SDC4 (Syndecan/Neurexin domain-containing protein) in Felis catus

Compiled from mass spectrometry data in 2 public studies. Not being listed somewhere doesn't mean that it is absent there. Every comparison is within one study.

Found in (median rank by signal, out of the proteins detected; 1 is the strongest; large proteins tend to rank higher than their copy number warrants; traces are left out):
• urine; rank 97 of 200 (1 study)
• renal cortex; rank 1000 of 2600 (1 study)
• renal medulla; rank 1200 of 2400 (1 study)